# Vps37a Vacuolar protein sorting-associated protein 37A, Mus musculus

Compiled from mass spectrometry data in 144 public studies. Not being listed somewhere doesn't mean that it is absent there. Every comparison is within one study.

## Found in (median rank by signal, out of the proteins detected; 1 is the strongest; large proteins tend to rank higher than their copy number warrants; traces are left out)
  calvarial osteoblasts — #1900 of 4800 (1 study)
  subcutaneous white adipose tissue — #2800 of 6900 (2 studies, 2100 to 3500)
  dorsal root ganglion — #3200 of 8800 (2 studies, 1800 to 4600)
  pancreatic islets — #3200 of 8400 (3 studies, 1700 to 5000)
  round spermatids — #2700 of 6100 (2 studies, 2500 to 2900)
  skeletal muscle — #2700 of 6100 (2 studies, 2200 to 3200)
  cultured microglia — #3000 of 7000 (1 study)
  spinal cord stem cell cultures — #3200 of 7700 (1 study)
  B16-F10 cells — #3100 of 7400 (1 study)
  epididymal white adipose tissue — #3000 of 6100 (2 studies, 2900 to 3000)
  MIN6 cells — #3500 of 8300 (1 study)
  muscle stem cells — #3200 of 6900 (1 study)
  primary neurons — #3700 of 9200 (1 study)
  sciatic nerve — #3200 of 6700 (2 studies, 2200 to 4200)
  neural retina — #3100 of 6200 (2 studies, 3000 to 3200)
  subcutaneous adipose tissue — #3700 of 8700 (1 study)
  visceral adipose tissue — #3700 of 8700 (1 study)
  ML-1 cells — #3400 of 7000 (1 study)
  liver — #3400 of 7000 (19 studies, middle half 2900 to 4500)
  glomeruli — #4000 of 9700 (1 study)
  spermatogonia — #3600 of 7300 (1 study)
  spermatocytes — #3500 of 7000 (1 study)
  E0771 cells — #3300 of 6000 (1 study)
  mini-oocytes — #3400 of 6000 (1 study)
  retina — #3000 of 4500 (7 studies, 1900 to 4900)
  brown adipose tissue — #3500 of 6000 (4 studies, 3100 to 3800)
  kidney — #4200 of 8600 (2 studies, 3600 to 4800)
  lung — #4100 of 7900 (7 studies, 3500 to 6600)
  heart — #3600 of 6000 (1 study)
  forebrain — #4100 of 7600 (1 study)
  gonadal white adipocytes — #4100 of 7600 (1 study)
  brain — #3800 of 6700 (8 studies, middle half 3700 to 4100)
  spinal cord — #3900 of 6900 (1 study)
  podocytes — #4100 of 7400 (1 study)
  B16 cells — #3600 of 5600 (1 study)
  splenic red pulp macrophages — #3800 of 6400 (1 study)
  MutuDC cells — #3900 of 6400 (1 study)
  CD8 T cells — #4300 of 7700 (3 studies, 4200 to 4800)
  colon epithelial cells — #4100 of 6800 (3 studies, 3000 to 4200)
  testis — #4400 of 7800 (4 studies, 3700 to 5000)
  thalamus — #4600 of 8800 (1 study)
  γδT17 cells — #3900 of 6100 (1 study)
  macrophages — #3700 of 5500 (2 studies, 3600 to 3800)
  embryo head — #4300 of 7400 (1 study)
  Hepa 1-6 cells — #3900 of 6100 (2 studies, 2800 to 5000)
  B cells — #4400 of 7500 (1 study)
  peritoneal macrophages — #4200 of 6800 (1 study)
  microglia — #4100 of 6700 (4 studies, 3500 to 6000)
  astrocytes — #4000 of 6200 (1 study)
  hippocampal neurons — #4500 of 8000 (1 study)
  cerebral cortex — #4200 of 6800 (4 studies, 2700 to 4600)
  embryonic fibroblasts — #4300 of 6900 (9 studies, middle half 4200 to 4500)
  diaphragm — #4100 of 6100 (1 study)
  hippocampus — #4500 of 7300 (5 studies, 4000 to 5300)
  embryonic stem cells — #4400 of 7200 (3 studies, 3800 to 4800)
  bone marrow-derived macrophages — #4500 of 7000 (4 studies, 3300 to 5300)
  C2C12 cells — #4600 of 7200 (1 study)
  cortex — #4400 of 6700 (1 study)
  BV-2 cells — #4900 of 8100 (1 study)
  neural progenitor cells — #4300 of 6300 (1 study)
  MH22a cells — #4400 of 6300 (1 study)
  paw skin — #4700 of 6900 (2 studies, 4400 to 5100)
  intestine — #5100 of 8000 (1 study)
  striatum — #5200 of 8300 (2 studies, 5200 to 5300)
  IMG microglial cells — #5000 of 7300 (1 study)
  cortical neurons — #5200 of 7700 (2 studies, 4700 to 5800)

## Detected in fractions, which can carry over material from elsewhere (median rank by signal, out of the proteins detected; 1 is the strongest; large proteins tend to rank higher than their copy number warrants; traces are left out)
  brain endothelial cells, extracellular vesicles — #1400 of 4900 (1 study)

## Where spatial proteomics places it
  cytoplasm (UniProt gives late endosome membrane and nucleus) — liver

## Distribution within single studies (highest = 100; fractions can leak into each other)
  cultured microglia 100, microglia 79, BV-2 cells 33
  dorsal spinal cord 100, dorsal root ganglion 76, sciatic nerve 19, paw skin 16
  fractions of 4T1 cells: small extracellular vesicles 100, large extracellular vesicles 22, blebbisomes 21, motile vesicles 20, down to 2800 g pellet 10

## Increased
  CD3/CD28 activation for 24 h vs non-stimulated, empty vector, in primary CD4+ T cells from mice transduced with an empty vector: 2.5-fold (n=4)
  CD3/CD28 activation for 48 h vs non-stimulated, empty vector, in primary CD4+ T cells from mice transduced with an empty vector: 2.8-fold (n=4)
  Lonp1 siRNA knockdown vs non-targeting siRNA, both in Clpp knockout cells, in immortalized mouse embryonic fibroblasts: quantified only in CLPP KO + LONP1 KD (n=3)
  day 4 neutrophils vs day 0 progenitors, control cells, in neutrophils differentiated from mouse Hoxb8 cells for 4 days vs mouse Hoxb8 cell-derived progenitors, before differentiation: 1.8-fold (n=3)
  hepatocyte-specific HyD-LIR-Venus expression (Alb-Cre) vs HyD-LIR flox/flox control without Cre, in livers of 5-week-old HyD-LIR flox/flox mice: 1.8-fold

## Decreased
  anti-CD40 + IL-4 (40 h) vs naive, in B cells purified from lymph nodes of adult C57BL/6 mice: 1.6-fold (n=3)
  anti-IgM (40 h) vs naive, in B cells purified from lymph nodes of adult C57BL/6 mice: 2-fold (n=3)
  methyl beta-cyclodextrin (6 h) vs vehicle, in membrane fraction of bone marrow cells from INR leukemic mice cultured ex vivo: 1.5-fold (n=3)
  DSS colitis day 10 vs healthy, in decellularized extracellular matrix of colon from mice: 2.3-fold (n=5)
  DSS colitis day 80 vs healthy, in decellularized extracellular matrix of colon from mice: 7.7-fold (n=5)
  wild-type C. rodentium-attached cells (6 dpi) vs uninfected, in EpCAM+ colonic epithelial cells sorted from distal colon of C57BL/6 mice: 1.7-fold (n=3)
  CRM12 C. rodentium-attached cells (6 dpi) vs uninfected, in EpCAM+ colonic epithelial cells sorted from distal colon of C57BL/6 mice: 1.7-fold (n=3)
  CYLD-deficient vs wild-type, day 3 of reprogramming, in mouse embryonic fibroblasts and early iPSC colonies during reprogramming with Yamanaka factors: 2.4-fold (n=3)
  CYLD-deficient vs wild-type, day 4 of reprogramming, in mouse embryonic fibroblasts and early iPSC colonies during reprogramming with Yamanaka factors: 2.7-fold (n=3)
  day 3 vs day 0 of reprogramming, wild-type, in mouse embryonic fibroblasts and early iPSC colonies during reprogramming with Yamanaka factors: 1.9-fold (n=3)
  day 3 vs day 0 of reprogramming, CYLD-deficient, in mouse embryonic fibroblasts and early iPSC colonies during reprogramming with Yamanaka factors: 2-fold (n=3)
  Clpp knockout vs control, both with non-targeting siRNA, in immortalized mouse embryonic fibroblasts: quantified only in control (n=3)
  CHIR99021 only (PD0325901 withdrawn) for 3 days vs 2iL, in mouse E14Tg2a embryonic stem cells: quantified only in 2iL control (n=3)
  48 h vs 0 h, in mouse embryonic stem cell-derived gastruloids: 1.7-fold (n=3)
  96 h vs 0 h, in mouse embryonic stem cell-derived gastruloids: 1.7-fold (n=3)
  120 h vs 0 h, in mouse embryonic stem cell-derived gastruloids: 1.7-fold (n=3)
  24 h 2D culture of primary hepatocytes vs whole liver, in primary hepatocytes isolated from liver of adult male C57BL/6NTac mice and 2D-cultured vs liver of adult male C57BL/6NTac mice: 1.6-fold (n=8)

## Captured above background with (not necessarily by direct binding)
  astrocyte TurboID pull-down vs tdTomato control pull-down, both PBS-injected, in streptavidin pull-downs of biotinylated proteins from cortex of adult mice with astrocyte-specific AAV expression: quantified only in TurboID PBS (n=3)
  astrocyte TurboID pull-down vs tdTomato control pull-down, both LPS-injected, in streptavidin pull-downs of biotinylated proteins from cortex of adult mice with astrocyte-specific AAV expression: quantified only in TurboID LPS (n=3)
  Homer1 intrabody-TurboID vs control TurboID, in biotinylated proteins captured from hippocampal CA1 pyramidal neurons of mice: 4.7-fold (n=4)
  PSD-targeted TurboID vs no TurboID, in streptavidin pull-downs from somatosensory cortex of Tlx3-Cre mice (layer 5 IT neurons): quantified only in Tlx3 PSD (n=2)

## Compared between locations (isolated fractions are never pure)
  MoVes vs small EVs, in extracellular vesicles from mouse 4T1 breast cancer cells: 4.5-fold lower (n=3)
  kidney vs liver, ZT4, in Mus musculus nuclear extract: 1.9-fold higher (n=3)
  lung vs liver, ZT7, in Mus musculus nuclear extract: 1.6-fold lower (n=3)

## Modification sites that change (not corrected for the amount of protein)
  S18 phosphorylation (Q8CHS8): etoposide (0.5 µM, 4 h) vs untreated, in mouse embryonic stem cells grown in SILAC medium: 4.5-fold lower (n=2)